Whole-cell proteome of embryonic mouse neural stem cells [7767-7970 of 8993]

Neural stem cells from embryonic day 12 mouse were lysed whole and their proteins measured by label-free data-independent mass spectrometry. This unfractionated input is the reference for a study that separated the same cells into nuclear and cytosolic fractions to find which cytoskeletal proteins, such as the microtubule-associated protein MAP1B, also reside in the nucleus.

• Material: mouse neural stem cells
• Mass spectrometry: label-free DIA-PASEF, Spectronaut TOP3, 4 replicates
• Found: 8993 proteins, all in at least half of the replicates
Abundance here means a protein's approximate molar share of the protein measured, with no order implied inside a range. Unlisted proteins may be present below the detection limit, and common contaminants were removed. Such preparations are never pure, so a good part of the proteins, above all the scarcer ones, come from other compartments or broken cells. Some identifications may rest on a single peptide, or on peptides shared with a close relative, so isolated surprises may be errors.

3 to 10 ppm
• Abca2 (ATP-binding cassette sub-family A member 2) [usual location: endosome membrane and lysosome]
• Acvr1b (Activin receptor type-1B) [usual location: cell membrane]
• Adnp2 (Activity-dependent neuroprotector homeobox protein 2) [usual location: nucleus]
• Adprm (Manganese-dependent ADP-ribose/CDP-alcohol diphosphatase)
• Aen (Apoptosis-enhancing nuclease) [usual location: nucleus and nucleolus]
• Amer1 (APC membrane recruitment protein 1) [usual location: cytoplasm and cell membrane]
• Anapc13 (Anaphase-promoting complex subunit 13) [usual location: nucleus]
• Antxr1 (Anthrax toxin receptor 1) [usual location: cell membrane and cell projection]
• Ap5b1 (AP-5 complex subunit beta-1)
• Arap3 (Arf-GAP with Rho-GAP domain, ANK repeat and PH domain-containing protein 3) [usual location: cytoplasm and cell membrane]
• Arhgap27 (Rho GTPase-activating protein 27) [usual location: cytoplasm and membrane]
• Arhgef10 (Rho guanine nucleotide exchange factor 10)
• Arhgef17 (Rho guanine nucleotide exchange factor 17)
• Arhgef39 (Rho guanine nucleotide exchange factor 39) [usual location: cell membrane]
• Atg10 (Ubiquitin-like-conjugating enzyme ATG10) [usual location: cytoplasm]
• Atg14 (Beclin 1-associated autophagy-related key regulator) [usual location: cytoplasm and endoplasmic reticulum]
• Atg4c (Cysteine protease ATG4C) [usual location: cytoplasm]
• Atp13a3 (Polyamine-transporting ATPase 13A3) [usual location: recycling endosome membrane and early endosome membrane]
• Atp2b4 (Plasma membrane calcium-transporting ATPase 4) [usual location: membrane and cell projection]
• B4galt5 (Beta-1,4-galactosyltransferase 5) [usual location: Golgi]
• Bok (Bcl-2-related ovarian killer protein) [usual location: mitochondrion and endoplasmic reticulum]
• C1galt1 (Glycoprotein-N-acetylgalactosamine 3-beta-galactosyltransferase 1) [usual location: membrane]
• C1qb (Complement C1q subcomponent subunit B) [usual location: secreted and cell surface]
• Calcrl (Calcitonin gene-related peptide type 1 receptor) [usual location: cell membrane]
• Camkk1 (Calcium/calmodulin-dependent protein kinase kinase 1) [usual location: cytoplasm and nucleus]
• Cbs (Cystathionine beta-synthase) [usual location: cytoplasm and nucleus]
• Ccdc28b (Coiled-coil domain-containing protein 28B) [usual location: cytoplasm and cytoskeleton]
• Ccdc34 (Coiled-coil domain-containing protein 34) [usual location: cell projection and cilium]
• Ccdc63 (Coiled-coil domain-containing protein 63)
• Ccndbp1 (Cyclin-D1-binding protein 1) [usual location: cytoplasm and nucleus]
• Ccser1 (Serine-rich coiled-coil domain-containing protein 1)
• Cd1d1 (Antigen-presenting glycoprotein CD1d1) [usual location: cell membrane and endosome membrane]
• Cdkn3 (Cyclin-dependent kinase inhibitor 3) [usual location: cytoplasm and perinuclear region]
• Cep19 (Centrosomal protein of 19 kDa) [usual location: cytoplasm and cytoskeleton]
• Cep89 (Centrosomal protein of 89 kDa) [usual location: cytoplasm and cytosol]
• Cgn (Cingulin) [usual location: cell junction and tight junction]
• Chst10 (Carbohydrate sulfotransferase 10) [usual location: Golgi]
• Churc1 (Protein Churchill)
• Cnih2 (Protein cornichon homolog 2) [usual location: endoplasmic reticulum and postsynaptic density]
• Col11a1 (Collagen alpha-1(XI) chain) [usual location: secreted and extracellular space]
• Cpped1 (Serine/threonine-protein phosphatase CPPED1) [usual location: cytoplasm]
• Ctsc (Dipeptidyl peptidase 1) [usual location: lysosome]
• Cutc (Copper homeostasis protein cutC homolog) [usual location: cytoplasm and nucleus]
• Dcaf12 (DDB1- and CUL4-associated factor 12) [usual location: cytoplasm and cytoskeleton]
• Dcun1d3 (DCN1-like protein 3) [usual location: cell membrane and cytoplasm]
• Depdc5 (GATOR1 complex protein DEPDC5) [usual location: lysosome and cytoplasm]
• Dgcr2 (Integral membrane protein DGCR2/IDD) [usual location: membrane]
• Dlg2 (Disks large homolog 2) [usual location: cell membrane and postsynaptic density]
• Dmxl1 (DmX-like protein 1)
• Dnajb3 (DnaJ homolog subfamily B member 3)
• Dnajc25 (DnaJ homolog subfamily C member 25) [usual location: membrane]
• Dner (Delta and Notch-like epidermal growth factor-related receptor) [usual location: cell membrane]
• Dock8 (Dedicator of cytokinesis protein 8) [usual location: cytoplasm and cell membrane]
• Dph3 (Diphthamide biosynthesis protein 3) [usual location: cytoplasm and nucleus]
• Dpp7 (Dipeptidyl peptidase 2) [usual location: lysosome and cytoplasmic vesicle]
• Dtnb (Dystrobrevin beta) [usual location: cytoplasm and postsynaptic density]
• Dusp19 (Dual specificity protein phosphatase 19)
• Ebag9 (Receptor-binding cancer antigen expressed on SiSo cells) [usual location: Golgi]
• Elf1 (ETS-related transcription factor Elf-1) [usual location: nucleus]
• Eppk1 (Epiplakin) [usual location: cytoplasm and cytoskeleton]
• Fam131b (Protein FAM131B)
• Fancg (Fanconi anemia group G protein homolog) [usual location: nucleus]
• Fbxl14 (F-box/LRR-repeat protein 14) [usual location: cytoplasm]
• Fbxl21 (F-box/LRR-repeat protein 21) [usual location: cytoplasm and cytosol]
• Fbxw2 (F-box/WD repeat-containing protein 2)
• Fmc1 (Protein FMC1 homolog) [usual location: mitochondrion]
• Fmn2 (Formin-2) [usual location: cytoplasm and cytoskeleton]
• Foxp2 (Forkhead box protein P2) [usual location: nucleus]
• Fzd9 (Frizzled-9) [usual location: cell membrane]
• Galnt10 (Polypeptide N-acetylgalactosaminyltransferase 10) [usual location: Golgi]
• Gk (Glycerol kinase) [usual location: mitochondrion and nucleus]
• Gnb1l (Guanine nucleotide-binding protein subunit beta-like protein 1) [usual location: cytoplasm and nucleus]
• Gpatch4 (G patch domain-containing protein 4)
• Grk5 (G protein-coupled receptor kinase 5) [usual location: cytoplasm and nucleus]
• Gtpbp3 (5-taurinomethyluridine-[tRNA] synthase subunit GTPB3, mitochondrial) [usual location: mitochondrion]
• Hebp1 (Heme-binding protein 1) [usual location: cytoplasm]
• Hpca (Neuron-specific calcium-binding protein hippocalcin) [usual location: cytoplasm and cytosol]
• Hps1 (BLOC-3 complex member HPS1)
• Hsd11b2 (11-beta-hydroxysteroid dehydrogenase type 2) [usual location: microsome and endoplasmic reticulum]
• Igfbp4 (Insulin-like growth factor-binding protein 4) [usual location: secreted]
• Il6st (Interleukin-6 receptor subunit beta) [usual location: cell membrane]
• Ildr2 (Immunoglobulin-like domain-containing receptor 2) [usual location: endoplasmic reticulum and cell junction]
• Intu (Protein inturned) [usual location: cytoplasm and cell surface]
• Itpripl1 (Inositol 1,4,5-trisphosphate receptor-interacting protein-like 1) [usual location: cell membrane]
• Jade1 (Protein Jade-1) [usual location: nucleus and chromosome]
• Jrkl (Jerky protein homolog-like) [usual location: nucleus]
• Kat6b (Histone acetyltransferase KAT6B) [usual location: nucleus]
• Klhdc10 (Kelch domain-containing protein 10) [usual location: nucleus and cytoplasm]
• Klhdc3 (Kelch domain-containing protein 3) [usual location: cytoplasm]
• Klhl12 (Kelch-like protein 12) [usual location: cytoplasmic vesicle and copii-coated vesicle]
• Lcor (Ligand-dependent corepressor) [usual location: nucleus]
• Lmtk2 (Serine/threonine-protein kinase LMTK2) [usual location: membrane]
• Lrp6 (Low-density lipoprotein receptor-related protein 6) [usual location: cell membrane and endoplasmic reticulum]
• Ly75 (Lymphocyte antigen 75) [usual location: membrane]
• Magi3 (Membrane-associated guanylate kinase, WW and PDZ domain-containing protein 3) [usual location: cell membrane and cell junction]
• Map3k1 (Mitogen-activated protein kinase kinase kinase 1)
• Mbtps2 (Membrane-bound transcription factor site-2 protease) [usual location: membrane and cytoplasm]
• Mecp2 (Methyl-CpG-binding protein 2) [usual location: nucleus]
• Mis18bp1 (Mis18-binding protein 1) [usual location: nucleus and chromosome]
• Mmp17 (Matrix metalloproteinase-17) [usual location: cell membrane and secreted]
• Mmrn2 (Multimerin-2) [usual location: secreted and extracellular space]
• Mocs1 (Molybdenum cofactor biosynthesis protein 1)
• Mospd3 (Motile sperm domain-containing protein 3) [usual location: membrane]
• Mtrr (Methionine synthase reductase) [usual location: cytoplasm]
• Myd88 (Myeloid differentiation primary response protein MyD88) [usual location: cytoplasm and nucleus]
• Nab2 (NGFI-A-binding protein 2) [usual location: nucleus]
• Ndel1 (Nuclear distribution protein nudE-like 1) [usual location: cytoplasm and cytoskeleton]
• Negr1 (Neuronal growth regulator 1) [usual location: cell membrane]
• Nfkb2 (Nuclear factor NF-kappa-B p100 subunit) [usual location: nucleus and cytoplasm]
• Nhlrc3 (NHL repeat-containing protein 3)
• Nhsl2 (NHS-like protein 2)
• Nphp3 (Nephrocystin-3) [usual location: cell projection and cilium]
• Nphp4 (Nephrocystin-4) [usual location: cytoplasm and cytoskeleton]
• Nprl2 (GATOR1 complex protein NPRL2) [usual location: lysosome]
• Nudt17 (m7GpppN-mRNA hydrolase NUDT17)
• Paip2b (Polyadenylate-binding protein-interacting protein 2B)
• Paqr4 (Progestin and adipoQ receptor family member 4) [usual location: Golgi]
• Pbxip1 (Pre-B-cell leukemia transcription factor-interacting protein 1) [usual location: cytoplasm and cytoskeleton]
• Pde3b (cGMP-inhibited 3',5'-cyclic phosphodiesterase 3B) [usual location: membrane]
• Pde9a (High affinity cGMP-specific 3',5'-cyclic phosphodiesterase 9A) [usual location: cell projection and ruffle membrane]
• Pdzrn3 (E3 ubiquitin-protein ligase PDZRN3) [usual location: synapse and cytoplasm]
• Phf14 (PHD finger protein 14) [usual location: nucleus and chromosome]
• Pias3 (E3 SUMO-protein ligase PIAS3) [usual location: cytoplasm and nucleus]
• Pkd1l2 (Polycystin-1-like protein 2) [usual location: membrane]
• Plekhm1 (Pleckstrin homology domain-containing family M member 1) [usual location: autolysosome membrane and endosome membrane]
• Pltp (Phospholipid transfer protein) [usual location: secreted and nucleus]
• Ppp1r13b (Apoptosis-stimulating of p53 protein 1) [usual location: cytoplasm and nucleus]
• Prdm15 (PR domain zinc finger protein 15) [usual location: nucleus]
• Prmt8 (Protein arginine N-methyltransferase 8) [usual location: cell membrane]
• Prx (Periaxin) [usual location: cell membrane and cell junction]
• Rab32 (Ras-related protein Rab-32) [usual location: mitochondrion and cytoplasmic vesicle]
• Rac3 (Ras-related C3 botulinum toxin substrate 3) [usual location: cytoplasm and endomembrane system]
• Rbms1 (RNA-binding motif, single-stranded-interacting protein 1) [usual location: nucleus]
• Rcsd1 (CapZ-interacting protein)
• Rgl1 (Ral guanine nucleotide dissociation stimulator-like 1)
• Rhou (Rho-related GTP-binding protein RhoU) [usual location: cell membrane and Golgi]
• Ripk3 (Receptor-interacting serine/threonine-protein kinase 3) [usual location: cytoplasm and cytosol]
• Rnf130 (E3 ubiquitin-protein ligase RNF130) [usual location: membrane and cytoplasm]
• Rnf157 (E3 ubiquitin ligase Rnf157) [usual location: cytoplasm]
• Rragb (Ras-related GTP-binding protein B) [usual location: cytoplasm and lysosome]
• Rrm2b (Ribonucleoside-diphosphate reductase subunit M2 B) [usual location: cytoplasm and nucleus]
• Rspo2 (R-spondin-2) [usual location: secreted]
• Rtl5 (Retrotransposon Gag-like protein 5)
• Rtl6 (Retrotransposon Gag-like protein 6)
• Rtn4r (Reticulon-4 receptor) [usual location: cell membrane and membrane raft]
• Samd8 (Sphingomyelin synthase-related protein 1) [usual location: endoplasmic reticulum]
• Sat2 (Thialysine N-epsilon-acetyltransferase) [usual location: cytoplasm]
• Sh3bgrl2 (SH3 domain-binding glutamic acid-rich-like protein 2) [usual location: nucleus]
• Shc3 (SHC-transforming protein 3)
• Sidt2 (SID1 transmembrane family member 2) [usual location: lysosome and cell membrane]
• Skil (Ski-like protein)
• Slc25a30 (Kidney mitochondrial carrier protein 1) [usual location: mitochondrion]
• Slc25a36 (Solute carrier family 25 member 36) [usual location: mitochondrion]
• Slc4a2 (Anion exchange protein 2) [usual location: apical cell membrane and basolateral cell membrane]
• Slc8a2 (Sodium/calcium exchanger 2) [usual location: cell membrane and basolateral cell membrane]
• Smarcd2 (SWI/SNF-related matrix-associated actin-dependent regulator of chromatin subfamily D member 2) [usual location: nucleus]
• Snap25 (Synaptosomal-associated protein 25) [usual location: cytoplasm and perinuclear region]
• Snapc1 (snRNA-activating protein complex subunit 1) [usual location: nucleus]
• Sncg (Gamma-synuclein) [usual location: cytoplasm and perinuclear region]
• Sp4 (Transcription factor Sp4) [usual location: nucleus]
• Spag17 (Sperm-associated antigen 17) [usual location: cytoplasm and cytoskeleton]
• St3gal5 (Lactosylceramide alpha-2,3-sialyltransferase) [usual location: Golgi]
• St6galnac3 (Alpha-N-acetylgalactosaminide alpha-2,6-sialyltransferase 3) [usual location: Golgi]
• St7l (Suppressor of tumorigenicity 7 protein-like) [usual location: membrane]
• Sts (Steryl-sulfatase) [usual location: microsome membrane and endoplasmic reticulum]
• Stxbp5 (Syntaxin-binding protein 5) [usual location: cytoplasm and cell membrane]
• Sult4a1 (Sulfotransferase 4A1) [usual location: cytoplasm]
• Svop (Synaptic vesicle 2-related protein) [usual location: cytoplasmic vesicle and secretory vesicle]
• Taf13 (Transcription initiation factor TFIID subunit 13) [usual location: nucleus]
• Taf9b (Transcription initiation factor TFIID subunit 9B) [usual location: nucleus]
• Tdrd9 (ATP-dependent RNA helicase TDRD9) [usual location: cytoplasm and nucleus]
• Tgfbi (Transforming growth factor-beta-induced protein ig-h3) [usual location: secreted and extracellular space]
• Thap1 (THAP domain-containing protein 1) [usual location: nucleus and nucleoplasm]
• Them6 (Protein THEM6) [usual location: secreted]
• Thumpd2 (U6 snRNA (guanine-N(2))-methyltransferase THUMPD2) [usual location: nucleus]
• Tigd2 (Tigger transposable element-derived protein 2) [usual location: nucleus]
• Tmsb4x (Thymosin beta-4) [usual location: cytoplasm and cytoskeleton]
• Tppp3 (Tubulin polymerization-promoting protein family member 3) [usual location: cytoplasm and cytoskeleton]
• Tyk2 (Non-receptor tyrosine-protein kinase TYK2)
• Unc80 (Protein unc-80 homolog) [usual location: cell membrane and cell projection]
• Usp6nl (USP6 N-terminal-like protein) [usual location: Golgi and cytoplasmic vesicle]
• Uvrag (UV radiation resistance-associated protein) [usual location: late endosome and lysosome]
• Vsnl1 (Visinin-like protein 1)
• Wdsub1 (WD repeat, SAM and U-box domain-containing protein 1)
• Wipi1 (WD repeat domain phosphoinositide-interacting protein 1) [usual location: Golgi and endosome]
• Wnt5b (Protein Wnt-5b) [usual location: secreted and extracellular space]
• Xk (Endoplasmic reticulum membrane adapter protein XK) [usual location: endoplasmic reticulum]
• Xpc (DNA repair protein complementing XP-C cells homolog) [usual location: nucleus and chromosome]
• Ybx2 (Y-box-binding protein 2) [usual location: cytoplasm and nucleus]
• Zbed6 (Zinc finger BED domain-containing protein 6) [usual location: nucleus and nucleolus]
• Zbtb14 (Zinc finger and BTB domain-containing protein 14) [usual location: nucleus]
• Zbtb3 (Zinc finger and BTB domain-containing protein 3) [usual location: nucleus]
• Zbtb41 (Zinc finger and BTB domain-containing protein 41) [usual location: nucleus]
• Zfp64 (Zinc finger protein 64) [usual location: nucleus]
• Zfp809 (Zinc finger protein 809) [usual location: nucleus]
• Zmynd19 (Zinc finger MYND domain-containing protein 19) [usual location: cytoplasm and cell membrane]
• Znf280d (Zinc finger protein 280D) [usual location: nucleus]
• Znf335 (Zinc finger protein 335) [usual location: nucleus]
• Znf445 (Zinc finger protein 445) [usual location: nucleus]
• Znf76 (Zinc finger protein 76) [usual location: nucleus]
• Zrsr2-ps1 (U2 small nuclear ribonucleoprotein auxiliary factor 35 kDa subunit-related protein 2-like) [usual location: nucleus]
• Zscan2 (Zinc finger and SCAN domain-containing protein 2) [usual location: nucleus]
• Zswim3 (Zinc finger SWIM domain-containing protein 3)
• Zswim9 (Uncharacterized protein ZSWIM9)